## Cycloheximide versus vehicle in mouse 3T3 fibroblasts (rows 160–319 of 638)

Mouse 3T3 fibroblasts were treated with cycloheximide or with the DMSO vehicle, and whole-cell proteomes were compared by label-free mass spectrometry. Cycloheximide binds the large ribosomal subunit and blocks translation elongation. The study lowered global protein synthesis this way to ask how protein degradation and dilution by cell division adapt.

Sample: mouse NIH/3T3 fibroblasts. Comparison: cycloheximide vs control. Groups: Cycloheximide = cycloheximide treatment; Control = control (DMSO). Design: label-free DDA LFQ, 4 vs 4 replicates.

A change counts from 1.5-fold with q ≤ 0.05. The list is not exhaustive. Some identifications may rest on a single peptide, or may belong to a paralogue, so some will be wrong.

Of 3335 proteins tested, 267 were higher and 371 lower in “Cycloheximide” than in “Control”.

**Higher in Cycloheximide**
Gene	Accession	Description	Fold change	Replicates agreeing
Exoc6b	A6H5Z3	Exocyst complex component 6B	1.9x	4/4
Dlgap4	B1AZP2	Disks large-associated protein 4	1.9x	4/4
Rpl13a	P19253	Large ribosomal subunit protein uL13	1.9x	4/4
Nle1	Q8VEJ4	Notchless protein homolog 1	1.9x	4/4
Rpl18	P35980	Large ribosomal subunit protein eL18	1.9x	4/4
Rab3gap2	Q8BMG7	Rab3 GTPase-activating protein non-catalytic subunit	1.9x	4/4
Lpp	Q8BFW7	Lipoma-preferred partner homolog	1.9x	4/4
Rpl35	Q6ZWV7	Large ribosomal subunit protein uL29	1.9x	4/4
Wls	Q6DID7	Protein wntless homolog	1.9x	4/4
Trappc6b	Q9D289	Trafficking protein particle complex subunit 6B	1.9x	4/4
Nmd3	Q99L48	60S ribosomal export protein NMD3	1.9x	4/4
Fermt2	Q8CIB5	Fermitin family homolog 2	1.9x	4/4
Pum2	Q80U58	Pumilio homolog 2	1.9x	2/2
Nr2f2/Nr2f1	P43135	COUP transcription factor 2	1.8x	3/3
Rpl6	P47911	Large ribosomal subunit protein eL6	1.8x	4/4
Lpcat3	Q91V01	Lysophospholipid acyltransferase 5	1.8x	2/2
Ddah1/Ddah2	Q9CWS0	N(G),N(G)-dimethylarginine dimethylaminohydrolase 1	1.8x	4/4
Rpl27a	P14115	Large ribosomal subunit protein uL15	1.8x	4/4
Rpl18a	P62717	Large ribosomal subunit protein eL20	1.8x	4/4
Ndufa13	Q9ERS2	NADH dehydrogenase [ubiquinone] 1 alpha subcomplex subunit 13	1.8x	4/4
Acap2	Q6ZQK5	Arf-GAP with coiled-coil, ANK repeat and PH domain-containing protein 2	1.8x	2/2
Myh14	Q6URW6	Myosin-14	1.8x	4/4
Poglut1	Q8BYB9	Protein O-glucosyltransferase 1	1.8x	4/4
Ttc39b	Q8BYY4	Tetratricopeptide repeat protein 39B	1.8x	4/4
Cmas	Q99KK2	N-acylneuraminate cytidylyltransferase	1.8x	4/4
Ergic3	Q9CQE7	Endoplasmic reticulum-Golgi intermediate compartment protein 3	1.8x	4/4
Actn1	Q7TPR4	Alpha-actinin-1	1.8x	4/4
Rack1	P68040	Small ribosomal subunit protein RACK1	1.8x	4/4
Ndufv1	Q91YT0	NADH dehydrogenase [ubiquinone] flavoprotein 1, mitochondrial	1.8x	4/4
Ndufa7	Q9Z1P6	NADH dehydrogenase [ubiquinone] 1 alpha subcomplex subunit 7	1.8x	2/2
Snrpa	Q62189	U1 small nuclear ribonucleoprotein A	1.8x	4/4
Ptpn12	P35831	Tyrosine-protein phosphatase non-receptor type 12	1.8x	4/4
Sec61a1	P61620	Protein transport protein Sec61 subunit alpha isoform 1	1.8x	4/4
Txnrd2	Q9JLT4	Thioredoxin reductase 2, mitochondrial	1.8x	4/4
Vcl	Q64727	Vinculin	1.8x	4/4
Nif3l1	Q9EQ80	NIF3-like protein 1	1.8x	4/4
Lgals1	P16045	Galectin-1	1.8x	4/4
Nfxl1	E9Q8I7	Nuclear transcription factor, X-box binding-like 1	1.8x	3/3
Rpl37a	P61514	Large ribosomal subunit protein eL43	1.8x	4/4
Cald1	Q8VCQ8	Caldesmon 1	1.8x	4/4
Dhx33	Q80VY9	ATP-dependent RNA helicase DHX33	1.7x	4/4
Zfr	O88532	Zinc finger RNA-binding protein	1.7x	4/4
Dimt1	Q9D0D4	Dimethyladenosine transferase	1.7x	4/4
Rrm2/Rrm2b	P11157	Ribonucleoside-diphosphate reductase subunit M2	1.7x	4/4
Tmed7	E9Q7G1	Transmembrane emp24 domain-containing protein 7	1.7x	4/4
Rpl7	P14148	Large ribosomal subunit protein uL30	1.7x	4/4
Rps3	P62908	Small ribosomal subunit protein uS3	1.7x	4/4
Col4a1	P02463	Collagen alpha-1(IV) chain	1.7x	4/4
Tm9sf3	Q9ET30	Transmembrane 9 superfamily member 3	1.7x	4/4
Tns3	Q5SSZ5	Tensin-3	1.7x	4/4
Rpl3/Rpl3l	P27659	Large ribosomal subunit protein uL3	1.7x	4/4
Rps15a	P62245	Small ribosomal subunit protein uS8	1.7x	4/4
Flnb	Q80X90	Filamin-B	1.7x	4/4
Adprs	Q8CG72	ADP-ribosylhydrolase ARH3	1.7x	4/4
Dpysl3	Q62188	Dihydropyrimidinase-related protein 3	1.7x	4/4
Xdh	Q00519	Xanthine dehydrogenase/oxidase	1.7x	4/4
Rpl7a	P12970	Large ribosomal subunit protein eL8	1.7x	4/4
Rps10	P63325	Small ribosomal subunit protein eS10	1.7x	4/4
Hs2st1	Q8R3H7	Heparan sulfate 2-O-sulfotransferase 1	1.7x	4/4
Epha2	Q03145	Ephrin type-A receptor 2	1.7x	4/4
Ftsj3	Q9DBE9	pre-rRNA 2'-O-ribose RNA methyltransferase FTSJ3	1.7x	4/4
Nop56	Q9D6Z1	Nucleolar protein 56	1.7x	4/4
Pum3	Q8BKS9	Pumilio homolog 3	1.7x	4/4
Tgm2	P21981	Protein-glutamine gamma-glutamyltransferase 2	1.7x	4/4
Csrp1	P97315	Cysteine and glycine-rich protein 1	1.7x	4/4
Rab21	P35282	Ras-related protein Rab-21	1.7x	4/4
Rpl5	P47962	Large ribosomal subunit protein uL18	1.7x	4/4
Prmt5	Q8CIG8	Protein arginine N-methyltransferase 5	1.7x	4/4
Picalm	Q7M6Y3	Phosphatidylinositol-binding clathrin assembly protein	1.7x	4/4
Rplp2	P99027	Large ribosomal subunit protein P2	1.7x	4/4
Flnc	Q8VHX6	Filamin-C	1.7x	4/4
Snrpf	P62307	Small nuclear ribonucleoprotein F	1.7x	4/4
Flna	Q8BTM8	Filamin-A	1.7x	4/4
Srsf10	Q9R0U0	Serine/arginine-rich splicing factor 10	1.7x	4/4
Ndufa4	Q62425	Cytochrome c oxidase subunit NDUFA4	1.7x	4/4
Cnot10	Q8BH15	CCR4-NOT transcription complex subunit 10	1.7x	4/4
Rab12	P35283	Ras-related protein Rab-12	1.7x	4/4
Rpl23a	P62751	Large ribosomal subunit protein uL23	1.7x	4/4
Abcb1b	P06795	ATP-dependent translocase ABCB1	1.7x	4/4
Tmed2	Q9R0Q3	Transmembrane emp24 domain-containing protein 2	1.7x	4/4

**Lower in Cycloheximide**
Gene	Accession	Protein name	Fold change	Replicates agreeing
Mrpl49	Q9CQ40	Large ribosomal subunit protein mL49	2.5x	2/2
S100a10	P08207	Protein S100-A10	2.5x	4/4
Cdc123	Q8CII2	Translation initiation factor eIF2 assembly protein	2.5x	4/4
Pex19	Q8VCI5	Peroxisomal biogenesis factor 19	2.5x	2/2
Wdr18	Q4VBE8	WD repeat-containing protein 18	2.5x	4/4
Nub1	P54729	NEDD8 ultimate buster 1	2.5x	4/4
Ptma	P26350	Prothymosin alpha	2.5x	4/4
Nudt16l1/Nudt16	Q8VHN8	Tudor-interacting repair regulator protein	2.4x	4/4
Tk1	P04184	Thymidine kinase, cytosolic	2.4x	4/4
Mcts1	Q9DB27	Malignant T-cell-amplified sequence 1	2.4x	2/2
Cd34	Q64314	Hematopoietic progenitor cell antigen CD34	2.4x	4/4
Sparc	P07214	SPARC	2.4x	4/4
Lig1	P37913	DNA ligase 1	2.4x	4/4
Cspg4	Q8VHY0	Chondroitin sulfate proteoglycan 4	2.4x	4/4
Acsl4	Q9QUJ7	Long-chain-fatty-acid--CoA ligase 4	2.4x	3/3
Psme4	Q5SSW2	Proteasome activator complex subunit 4	2.4x	4/4
Lss	Q8BLN5	Lanosterol synthase	2.4x	2/2
Tubb2a	Q7TMM9	Tubulin beta-2A chain	2.4x	4/4
Tyms	P07607	Thymidylate synthase	2.4x	4/4
Add1	Q9QYC0	Alpha-adducin	2.4x	4/4
Col6a1	Q04857	Collagen alpha-1(VI) chain	2.3x	4/4
Micos13	Q8R404	MICOS complex subunit MIC13	2.3x	2/2
Polr2d	Q9D7M8	DNA-directed RNA polymerase II subunit RPB4	2.3x	4/4
Acadsb	Q9DBL1	Short/branched chain specific acyl-CoA dehydrogenase, mitochondrial	2.3x	4/4
Trappc3	O55013	Trafficking protein particle complex subunit 3	2.3x	3/3
Kif13a/Kif16b	Q9EQW7	Kinesin-like protein KIF13A	2.3x	2/2
Eif5	P59325	Eukaryotic translation initiation factor 5	2.3x	4/4
Cuta	Q9CQ89	Protein CutA	2.3x	3/3
Stau1	Q9Z108	Double-stranded RNA-binding protein Staufen homolog 1	2.3x	3/3
Sf1	Q64213	Splicing factor 1	2.3x	4/4
Eci2	Q9WUR2	Enoyl-CoA delta isomerase 2	2.3x	3/3
5730455P16Rik	Q9CYI0	Protein Njmu-R1	2.3x	4/4
Grn	P28798	Progranulin	2.3x	4/4
Pign	Q9R1S3	GPI ethanolamine phosphate transferase 1	2.3x	3/3
Flot2	Q60634	Flotillin-2	2.3x	4/4
Tsen34	Q8BMZ5	tRNA-splicing endonuclease subunit Sen34	2.2x	4/4
Scp2	P32020	Sterol carrier protein 2	2.2x	4/4
Cfdp1	O88271	Craniofacial development protein 1	2.2x	4/4
Rpa3	Q9CQ71	Replication protein A 14 kDa subunit	2.2x	4/4
Acot2/Acot1/Acot6/…	Q9QYR9	Acyl-coenzyme A thioesterase 2, mitochondrial	2.2x	3/3
Slc29a1	Q9JIM1	Equilibrative nucleoside transporter 1	2.2x	3/3
Srpra	Q9DBG7	Signal recognition particle receptor subunit alpha	2.2x	4/4
Nedd4l	Q8CFI0	E3 ubiquitin-protein ligase NEDD4-like	2.2x	4/4
Ndc1	Q8VCB1	Nucleoporin NDC1	2.2x	3/3
Tex10	Q3URQ0	Testis-expressed protein 10	2.2x	4/4
Rrm1	P07742	Ribonucleoside-diphosphate reductase large subunit	2.2x	4/4
Psmd9	Q9CR00	26S proteasome non-ATPase regulatory subunit 9	2.2x	2/2
Ssbp1	Q9CYR0	Single-stranded DNA-binding protein, mitochondrial	2.2x	4/4
Ahsa2	Q8N9S3	Activator of 90 kDa heat shock protein ATPase homolog 2	2.2x	3/3
Steap3	Q8CI59	Metalloreductase STEAP3	2.2x	4/4
Chchd2	Q9D1L0	Coiled-coil-helix-coiled-coil-helix domain-containing protein 2	2.2x	2/2
Slc5a3	Q9JKZ2	Sodium/myo-inositol cotransporter	2.2x	2/2
Gcat	O88986	2-amino-3-ketobutyrate coenzyme A ligase, mitochondrial	2.1x	4/4
Mrpl10	Q3TBW2	Large ribosomal subunit protein uL10m	2.1x	3/3
Glmn	Q8BZM1	Glomulin	2.1x	2/2
Hnrnpm/Plvap	Q9D0E1	Heterogeneous nuclear ribonucleoprotein M	2.1x	4/4
Kif2c/Kif2b	Q922S8	Kinesin-like protein KIF2C	2.1x	4/4
Spart	Q8R1X6	Spartin	2.1x	4/4
Pole3	Q9JKP7	DNA polymerase epsilon subunit 3	2.1x	4/4
Slc38a2	Q8CFE6	Sodium-coupled neutral amino acid symporter 2	2.1x	4/4
Akr1c13	Q8VC28	Aldo-keto reductase family 1 member C13	2.1x	4/4
Nck1	Q99M51	SH2/SH3 adapter protein Nck1	2.1x	4/4
Man1a2	P39098	Mannosyl-oligosaccharide 1,2-alpha-mannosidase IB	2.1x	2/2
Ech1	O35459	Delta(3,5)-Delta(2,4)-dienoyl-CoA isomerase, mitochondrial	2.1x	3/3
Chaf1a	Q9QWF0	Chromatin assembly factor 1 subunit A	2.1x	3/3
Cdk1	P11440	Cyclin-dependent kinase 1	2.1x	4/4
Aldh1l2/Aldh1l1	Q8K009	Mitochondrial 10-formyltetrahydrofolate dehydrogenase	2.1x	4/4
Clpx	Q9JHS4	ATP-dependent clpX-like chaperone, mitochondrial	2.1x	4/4
Sar1b	Q9CQC9	Small COPII coat GTPase SAR1B	2.1x	4/4
P4ha1	Q60715	Prolyl 4-hydroxylase subunit alpha-1	2.1x	4/4
Mavs	Q8VCF0	Mitochondrial antiviral-signaling protein	2.1x	2/2
Hdac1	O09106	Histone deacetylase 1	2x	4/4
Acat1	Q8QZT1	Acetyl-CoA acetyltransferase, mitochondrial	2x	4/4
Snrpe	P62305	Small nuclear ribonucleoprotein E	2x	4/4
Pin1	Q9QUR7	Peptidyl-prolyl cis-trans isomerase NIMA-interacting 1	2x	4/4
Scrib/Lrrc1	Q80U72	Protein scribble homolog	2x	4/4
Nup133	Q8R0G9	Nuclear pore complex protein Nup133	2x	4/4
Gsk3b	Q9WV60	Glycogen synthase kinase-3 beta	2x	4/4
Ppp2r1b	Q7TNP2	Serine/threonine-protein phosphatase 2A 65 kDa regulatory subunit A beta isoform	2x	4/4
Psat1	Q99K85	Phosphoserine aminotransferase	2x	4/4